**Lysophosphatidic acid phosphatase type 6 (ACP6) in Homo sapiens [Q9NPH0]**

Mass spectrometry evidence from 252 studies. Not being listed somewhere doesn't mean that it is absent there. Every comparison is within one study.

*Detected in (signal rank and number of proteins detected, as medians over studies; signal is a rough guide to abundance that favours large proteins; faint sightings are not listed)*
- pancreatic cancer cell lines [#1300 of 3500 (1 study)]
- retinal pigment epithelium [#1900 of 7100 (1 study)]
- intestinal epithelial cell monolayers [#1800 of 5500 (1 study)]
- Calu-3 cells (Homo sapiens with Severe acute respiratory syndrome coronavirus 2) [#2100 of 7400 (4 studies, 1900 to 3200)]
- skin tumor [#2100 of 6500 (1 study)]
- KM12C cells [#2200 of 6800 (1 study)]
- anterior lens capsule [#2000 of 5500 (1 study)]
- HPAF-II cells [#1900 of 4900 (1 study)]
- KM12SM cells [#2300 of 6700 (1 study)]
- SW1463 cells [#2600 of 8600 (1 study)]
- PC-3 cells [#2300 of 6600 (8 studies, middle half 2000 to 2500)]
- sperm [#2300 of 6800 (2 studies, 2300 to 2400)]
- diffuse intrinsic pontine glioma cells [#1800 of 3800 (1 study)]
- SU.86.86 cells [#2600 of 7900 (1 study)]
- Calu-3 cells [#2500 of 7400 (2 studies, 1900 to 3100)]
- bone marrow plasma cells [#2300 of 5900 (1 study)]
- proximal tubular epithelial cells [#2300 of 6400 (1 study)]
- HPNE cells [#2100 of 4900 (1 study)]
- kidney tubulointerstitium [#2500 of 6800 (1 study)]
- occipital artery [#2000 of 4200 (1 study)]
- MM.1S cells [#2400 of 6100 (6 studies, 2300 to 3300)]
- left ventricle myocardium [#1700 of 2800 (1 study)]
- EBC-1 cells [#2200 of 5000 (2 studies, 1500 to 2900)]
- RPMI-8226 cells [#2500 of 6200 (2 studies, 1700 to 3300)]
- prostate tumor orthograft (Homo sapiens with Mus musculus) [#1700 of 2700 (1 study)]
- endometrium [#2000 of 4000 (1 study)]
- renal proximal tubular epithelial cells (Homo sapiens with BK polyomavirus) [#2600 of 6400 (1 study)]
- glioblastoma primary cells [#1800 of 3200 (1 study)]
- renal proximal tubular epithelial cells [#2700 of 6400 (1 study)]
- enteroids [#2600 of 6300 (1 study)]
- BT-20 cells [#3000 of 8100 (1 study)]
- kidney [#2800 of 6400 (1 study)]
- intestinal organoid monolayers (Homo sapiens with microbial community) [#2800 of 6300 (1 study)]
- liver [#2800 of 6100 (3 studies, 2700 to 4000)]
- NCI-H929 cells [#3300 of 8500 (1 study)]
- granulosa cells [#2500 of 4600 (1 study)]
- pancreatic cancer cells [#2800 of 5900 (2 studies, 2400 to 3100)]
- adrenal gland [#3100 of 6900 (2 studies, 2700 to 3400)]
- temporal artery [#2400 of 4200 (1 study)]
- left ventricle [#2800 of 5600 (4 studies, 2500 to 3200)]
- heart left ventricle [#3100 of 6800 (2 studies, 2800 to 3400)]
- bone marrow mesenchymal stem cells [#2400 of 4000 (1 study)]
- Ramos cells [#3000 of 6600 (3 studies, 2100 to 3900)]
- primary hepatocytes [#2800 of 5400 (2 studies, 2300 to 3200)]
- kidney cortex [#3000 of 6200 (1 study)]
- mammary epithelial and breast cancer cell lines [#2500 of 4300 (1 study)]
- A375 cells [#3300 of 7100 (6 studies, 2400 to 5200)]
- HPAC cells [#3000 of 6100 (1 study)]
- choroid plexus organoids [#3100 of 6300 (1 study)]
- myocardium [#3000 of 6000 (1 study)]
- JJN-3 cells [#3600 of 8400 (1 study)]
- KM12L4a cells [#3000 of 5600 (1 study)]
- KURAMOCHI cells [#2800 of 5100 (1 study)]
- prostate cancer organoids [#3300 of 7100 (1 study)]
- LNCaP cells [#3200 of 6600 (3 studies, 2800 to 5600)]
- colorectal cancer organoids [#3200 of 6200 (1 study)]
- LS180 cells [#4300 of 11000 (1 study)]
- H441 cells [#3600 of 7700 (2 studies, 2500 to 4700)]
- right atrium [#3000 of 5200 (2 studies, 2900 to 3000)]
- thyroid gland [#2600 of 4000 (1 study)]
- Caco-2 cells [#3500 of 7400 (1 study)]
- melanoma cells [#3600 of 7400 (1 study)]
- HT-29 cells [#4000 of 9400 (2 studies, 2900 to 5200)]
- left atrium [#3000 of 5300 (1 study)]
- Caco-2 cells (Homo sapiens with Severe acute respiratory syndrome coronavirus 2) [#3600 of 7400 (1 study)]
- pancreatic neuroendocrine neoplasm [#3500 of 7000 (1 study)]
- breast tumor [#2900 of 4600 (1 study)]
- PSN1 cells [#4000 of 8900 (1 study)]
- memory T cells [#3100 of 5500 (1 study)]
- hepatocytes [#3000 of 5200 (2 studies, 2600 to 3500)]
- SW620 cells [#3500 of 6800 (3 studies, 2600 to 3700)]
- jejunal enteroids [#3600 of 6700 (1 study)]
- NCI-H1568 cells [#3700 of 7200 (1 study)]
- A549 cells [#3900 of 7900 (7 studies, 3600 to 6100)]
- SK-OV-3 cells [#3100 of 4900 (1 study)]
- LP-1 cells [#4000 of 8100 (1 study)]
- SK-MEL-28 cells [#4600 of 11000 (1 study)]
- NIH:OVCAR-3 cells [#3100 of 4900 (1 study)]
- patient-derived tumoroids [#3600 of 6600 (1 study)]
- VCaP cells [#3700 of 7100 (1 study)]
- esophagus [#3500 of 6000 (1 study)]
- EGI-1 cells [#3400 of 5800 (1 study)]
- luminal progenitor cells [#3400 of 5800 (1 study)]
- Panc 10.05 cells [#3300 of 5500 (1 study)]
- TT cells [#4100 of 8100 (1 study)]
- MCF7 cells [#4100 of 7800 (10 studies, middle half 3400 to 4400)]
- KYSE-270 cells [#4200 of 8300 (1 study)]
- articular chondrocytes [#4000 of 7200 (1 study)]
- cultured adipocytes [#3600 of 6000 (1 study)]
- ARPE-19 cells [#4300 of 8300 (1 study)]
- T47D cells [#3200 of 4800 (1 study)]
- WM239A cells [#4000 of 7200 (1 study)]
- iPSC-derived dopaminergic neurons [#4400 of 8800 (1 study)]
- Flp-In T-REx 293 cells [#4300 of 8300 (1 study)]
- synovial membrane [#4000 of 7000 (1 study)]
- naive T cells [#3500 of 5400 (1 study)]
- Huh7 cells (Homo sapiens with SARS coronavirus) [#3800 of 6500 (1 study)]
- SaOS-2 cells [#4000 of 7000 (1 study)]
- BT-549 cells [#3300 of 4800 (1 study)]
- NCI-H1975 cells [#4300 of 7900 (1 study)]
- colorectal tumor [#4800 of 10000 (1 study)]
- HEK293T cells (Homo sapiens with Severe acute respiratory syndrome coronavirus 2) [#3500 of 5200 (1 study)]
- HepG2 cells [#4300 of 7800 (10 studies, middle half 3900 to 4600)]
- U251 cells [#3600 of 5400 (1 study)]
- MDA-MB-231 cells [#4100 of 7000 (8 studies, middle half 3700 to 4500)]
- mobilized peripheral blood CD34+ cells [#4500 of 8300 (1 study)]
- lung adenocarcinoma cells [#4100 of 7100 (2 studies, 3200 to 5100)]
- HEK293T cells [#4200 of 7400 (12 studies, middle half 3600 to 4600)]
- HaCaT cells [#4700 of 9000 (2 studies, 4500 to 4900)]
- SW480 cells [#4400 of 7900 (5 studies, 3000 to 4900)]
- iPSC-derived microglia [#4100 of 6500 (1 study)]
- glioma stem cells [#4700 of 8500 (2 studies, 4200 to 5200)]
- HEK293 cells [#4400 of 7500 (12 studies, middle half 3500 to 5000)]
- kidney tubular epithelial cells [#4900 of 9200 (1 study)]
- AML cells [#4100 of 6300 (2 studies)]
- MEG-01 cells [#4400 of 7300 (2 studies, 3900 to 4900)]
- CD34+ hematopoietic stem/progenitor cells [#4300 of 7000 (1 study)]
- MIA PaCa-2 cells [#4000 of 6100 (3 studies, 2300 to 5100)]
- BT-474 cells [#4000 of 6100 (3 studies, 3000 to 6800)]
- ovarian tumor [#4400 of 7300 (3 studies, 3400 to 5100)]
- SNU-C5 cells (Homo sapiens with Escherichia coli) [#5000 of 9100 (1 study)]
- SNU-C5 cells [#4600 of 8000 (1 study)]
- Huh7 cells [#4500 of 7400 (4 studies, 3400 to 6100)]
- SW1990 cells [#4400 of 7000 (1 study)]
- MFM223 and MDA-MB-231 cells [#4300 of 6900 (1 study)]
- MEL202 R625G-DEG cells [#4700 of 7900 (1 study)]
- MDA-MB-468 cells [#4900 of 8800 (2 studies, 4500 to 5300)]
- SH-SY5Y cells [#5000 of 8900 (2 studies, 3400 to 6500)]
- A549 cells (Homo sapiens with Influenza A virus) [#5000 of 8800 (2 studies, 4700 to 5200)]
- iPSC-derived astrocytes (Homo sapiens with JC polyomavirus) [#4600 of 7600 (1 study)]
- LM2 cells [#4600 of 7400 (1 study)]
- RKO cells [#4300 of 6300 (2 studies, 3500 to 5000)]
- jejunal enterocytes [#4200 of 6200 (1 study)]
- cancer cell lines [#4500 of 6900 (2 studies, 4100 to 4900)]
- CD4+ T cells [#4800 of 7700 (1 study)]
- cervical squamous cell carcinoma cells [#4400 of 6300 (1 study)]
- Huh7 cells (Homo sapiens with MERS coronavirus) [#4600 of 6900 (1 study)]
- lung [#5200 of 8800 (3 studies, 3900 to 6400)]
- MCF10A cells [#5000 of 8300 (2 studies, 5000 to 5100)]
- Huh7 cells (Homo sapiens with Severe acute respiratory syndrome coronavirus 2) [#4900 of 7600 (1 study)]
- OPM-2 cells [#5100 of 8100 (1 study)]
- MelJuSo cells [#4700 of 6700 (1 study)]
- mesangial cells [#4700 of 6800 (1 study)]
- BLM cells [#5100 of 7700 (1 study)]
- iPSC-derived cardiomyocytes [#5300 of 8500 (2 studies, 3200 to 7400)]
- 293T cells [#5000 of 7600 (1 study)]
- gastric cancer cell lines [#5000 of 7500 (1 study)]
- LS1034 cells [#5200 of 7900 (1 study)]
- 293T cells (Homo sapiens with Severe acute respiratory syndrome coronavirus 2) [#5100 of 7600 (1 study)]
- NCI-H2030 cells [#5300 of 7900 (1 study)]
- COR-L24 cells [#5500 of 8500 (1 study)]
- SK-MEL-2 cells [#5400 of 8000 (1 study)]
- leukemic stem/progenitor cells [#5400 of 7800 (1 study)]
- aortic endothelial cells [#5800 of 8600 (1 study)]
- HCT116 cells [#5700 of 8300 (5 studies, 4100 to 6700)]
- cultured cancer cells [#5700 of 8300 (1 study)]
- HT-1080 cells [#5800 of 8500 (2 studies, 5600 to 6000)]
- blood outgrowth endothelial cells [#5800 of 8300 (1 study)]
- DLD-1 cells [#6100 of 9300 (2 studies, 5500 to 6700)]
- 1321N1 cells [#6600 of 11000 (1 study)]
- lung endothelial cells [#5900 of 8500 (1 study)]
- prostate cancer cells [#6400 of 9600 (1 study)]
- U2OS cells [#6300 of 9300 (2 studies, 6000 to 6600)]
- Merkel cell carcinoma xenograft tumor (Homo sapiens with Mus musculus) [#7300 of 11000 (1 study)]

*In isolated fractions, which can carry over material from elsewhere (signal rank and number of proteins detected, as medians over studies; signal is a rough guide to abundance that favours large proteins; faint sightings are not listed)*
- PC-3 cells, membranes [#1200 of 4600 (1 study)]

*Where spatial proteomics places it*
- mitochondrion [Flp-In 293 cells, U2OS cells, liver, HEK293 cells]
- nucleus (UniProt gives mitochondrion) [NCI-H1568 cells, NCI-H1975 cells, NCI-H2009 cells, NCI-H727 cells]

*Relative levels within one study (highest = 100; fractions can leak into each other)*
- prostate cancer cell lines 100, pancreas cancer cell lines 87, biliary tract cancer cell lines 86, endometrium cancer cell lines 75, down to soft tissue cancer cell lines 27
- SUM185PE cells 100, MDA-MB-231 cells 69, MDA-MB-468 cells 67, HCC1937 cells 66, down to BT-549 cells 30
- SK-MEL-3 cells 100, A375 cells 77, G-361 cells 28, SH-4 cells 25, down to RPMI-7951 cells 12
- LC4-1 cells 100, MOLT-14 cells 82, TALL-104 cells 73, P12-ICHIKAWA cells 71, down to TANOUE cells 16
- SU.86.86 cells 100, TT cells 39, KYSE-270 cells 31, COR-L24 cells 18
- HPAC cells 100, Panc 10.05 cells 71, MIA PaCa-2 cells 44, SW1990 cells 41, down to PANC-1 cells 3
- NCI-H1437 cells culture medium 100, NCI-H1975 cells culture medium 36, NCI-H23 cells culture medium 11
- SK-OV-3 cells 100, KURAMOCHI cells 60, JHOC-5 cells 46, A2780 cells 43, down to OVSAHO cells 27
- fractions of MDA-MB-231 cells: motile vesicles 100, blebbisomes 45, large extracellular vesicles 21

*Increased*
- 22Rv1 prostate cancer cells vs benign RWPE-1 cells, both in MEM — human 22Rv1 prostate cancer cells vs human RWPE-1 benign prostate epithelial cells — 2-fold (n=3)
- p53 and p62 double knockdown vs control shRNA — cultured human cancer cells carrying mutant p53 R273H — 1.9-fold (n=2)
- Torin vs DMSO — cultured human cells (FamC set) — 1.4-fold (n=4)
- Torin vs DMSO — cultured human cells (FamB set) — 1.4-fold (n=4)
- rosiglitazone vs solvent control — adipocytes differentiated in culture from stromal vascular fraction cells of human subcutaneous adipose tissue — 1.9-fold (n=7)
- hypoxia (1% O2, 1 week) vs normoxia (21% O2) — human HEK293 wild-type cells — 3-fold (n=3)
- venetoclax-azacitidine resistant subline vs parental — human HL-60 acute myeloid leukemia cells — quantified only in resistant (n=4)
- Torin2 (24 h) vs DMSO — human HMC3 microglial cells — 2-fold (n=3)
- PHD2 and GSTP1 double knockout vs control — human HT29 colorectal cancer cells — 1.9-fold (n=3)
- day 60 vs day 5 of maturation, cTnC D65A mutant — human iPSC-derived cardiomyocytes — 5.6-fold (n=3)
- day 17 of differentiation vs day 0 iPSCs — human Ff-I01 iPSCs differentiated into hepatocyte-like cells in 2D culture — 1.8-fold (n=2)
- hepatocellular carcinoma tumor vs adjacent non-tumor tissue — liver tissue from patients with hepatocellular carcinoma — 1.8-fold (n=124)
- LNCaP prostate cancer cells vs benign RWPE-1 cells, both in MEM — human LNCaP prostate cancer cells vs human RWPE-1 benign prostate epithelial cells — 3.6-fold (n=3)
- FGF2 (24 h) vs control — human MCF-7 breast cancer cells — 1.7-fold (n=3)
- FGF4 (24 h) vs control — human MCF-7 breast cancer cells — 1.5-fold (n=3)
- E14 (1 µM, 18 h) vs DMSO — human MM.1S multiple myeloma cells — 1.6-fold (n=4)
- day 59 duct-like organoids vs day 13 pancreatic progenitors — pancreatic cells differentiated in vitro from human embryonic stem cell line HUES8 — 1.8-fold (n=3)
- 5 uM brequinar (24 h) vs DMSO — human PaTu-8988T pancreatic cancer cells — 1.3-fold (n=3)
- PC3 prostate cancer cells vs benign RWPE-1 cells, both in MEM — human PC3 prostate cancer cells vs human RWPE-1 benign prostate epithelial cells — 10-fold (n=3)
- day 18 vs day 0 of neuronal induction, 2D culture — human ReNcell neural stem cells differentiated into neurons — 1.6-fold (n=2)
- differentiation for 10 days vs undifferentiated, wild type — human SH-SY5Y neuroblastoma cells — 2.2-fold (n=3)
- MVA infection (12 h) vs mock-infected (12 h) — PMA-differentiated human THP-1 macrophages — 1.3-fold (n=2)
- TBXT-inhibiting DARPin D4 vs control DARPin E3_5, both with IGFBP3 knockout — human UM-Chor1 chordoma cells expressing Cas9 — 3.9-fold (n=3)

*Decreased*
- TGS1 knockdown vs control shRNA — human acute myeloid leukaemia cells — 1.9-fold (n=3)
- EBV infection (2 days) vs uninfected — primary B cells isolated from human peripheral blood and cultured — 1.8-fold (n=3)
- EBV infection (4 days) vs uninfected — primary B cells isolated from human peripheral blood and cultured — 1.6-fold (n=3)
- GTPBP8 knockout vs wild type — mitochondria isolated from human HEK293 cells — 1.7-fold (n=3)
- chronic heat stress 39 °C for 4 days vs 37 °C, wild type — human HEK293T cells — 1.6-fold (n=3)
- chronic heat stress 39 °C for 4 days vs 37 °C, Hsp90α knockout — human HEK293T cells — 1.6-fold (n=3)
- chronic heat stress 39 °C for 4 days vs 37 °C, Hsp90β knockout — human HEK293T cells — 1.6-fold (n=3)
- 14 days on 3D PDMS scaffolds vs day 0 — CD34-positive hematopoietic stem cells from mobilized peripheral blood of healthy donors, expanded in vitro — 1.7-fold (n=4)
- MERS-CoV infection (24 h) vs mock — human Huh7 hepatoma cells — 1.4-fold (n=3)
- day 2 vs day 0 of neuronal differentiation — H9 human embryonic stem cells differentiating into induced neurons by NGN2 induction — 1.4-fold (n=2)
- day 6 vs day 0 of neuronal differentiation — H9 human embryonic stem cells differentiating into induced neurons by NGN2 induction — 1.4-fold (n=2)
- day 10 vs day 0 of neuronal differentiation — H9 human embryonic stem cells differentiating into induced neurons by NGN2 induction — 1.3-fold (n=2)
- day 12 vs day 0 of neuronal differentiation — H9 human embryonic stem cells differentiating into induced neurons by NGN2 induction — 1.7-fold (n=2)
- day 4 of differentiation vs day 0 iPSCs — human Ff-I01 iPSCs differentiated into hepatocyte-like cells in 2D culture — 1.9-fold (n=2)
- day 11 of differentiation vs day 0 iPSCs — human Ff-I01 iPSCs differentiated into hepatocyte-like cells in 2D culture — 1.5-fold (n=3)
- apical-out suspension culture vs Matrigel culture, both in differentiation medium for 6 days — human jejunal enteroids derived from adult stem cells — 2.1-fold (n=4)
- MALAT1 knockdown vs negative control — human LM3 hepatocellular carcinoma cells — quantified only in control (n=3)
- squamous cell carcinoma vs adenocarcinoma — early-stage non-small cell lung cancer tumours — 1.4-fold (n=32)
- large cell neuroendocrine carcinoma vs adenocarcinoma — early-stage non-small cell lung cancer tumours — 1.6-fold (n=10)
- long-term zinc treatment vs untreated — human PC-3 prostate cancer cells — 3.1-fold (n=3)
- signet ring carcinoma cells vs non-cancerous epithelial cells — laser-microdissected cells from formalin-fixed prostate tissue of a patient with signet ring cell carcinoma — 2.1-fold (n=3)
- STAU1 knockdown vs control — human RD embryonal rhabdomyosarcoma cells — 2-fold (n=3)
- day 8 vs day 0 of neuronal induction, 3D culture — human ReNcell neural stem cells differentiated into neurons — 1.3-fold (n=2)
- day 18 vs day 0 of neuronal induction, 3D culture — human ReNcell neural stem cells differentiated into neurons — 1.5-fold (n=2)
- 48 h after enzymatic dissociation vs undissociated monolayer — human induced pluripotent stem cell-derived retinal pigment epithelium monolayers — 1.4-fold (n=3)
- differentiated vs undifferentiated, wild type — human SH-SY5Y neuroblastoma cells — quantified only in Undiff WT (n=3)
- MPP8 knockout vs non-targeting control — human SK-N-BE2 neuroblastoma cells expressing Cas9 — quantified only in NTC control (n=3)
- 32 °C vs 37 °C in CPSF6 knockdown cells — human U-2 OS osteosarcoma cells — 1.6-fold (n=4)

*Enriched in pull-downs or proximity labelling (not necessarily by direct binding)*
- FLAG-AK2 pull-down vs empty vector pull-down, both SDA crosslinked in cells — anti-FLAG pull-downs from human 293 cells transfected with FLAG-AK2 vs anti-FLAG pull-downs from human 293 cells transfected with empty vector — 3.1-fold (n=3)
- x-alk-IAA probe with UV vs without UV — neutravidin pull-downs of clicked probe-labeled proteins from human epithelial cancer cells — quantified only in x-alk-IAA UV (n=4)
- AFG3L2-His pull-down vs cells without His-tagged bait — anti-His pull-downs from human HEK293T Flp-In T-REx cells after DSP cross-linking and digitonin lysis — 11-fold (n=4)
- AFG3L2 E408Q-His pull-down vs cells without His-tagged bait — anti-His pull-downs from human HEK293T Flp-In T-REx cells after DSP cross-linking and digitonin lysis — 17-fold (n=4)

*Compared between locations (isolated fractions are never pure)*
- membrane/organelle fraction vs cytosol, resting cells — Homo sapiens CD4+ T cells — 5.1-fold higher (n=3)
- KURAMOCHI vs OVSAHO cells — Homo sapiens — 1.8-fold higher (n=6)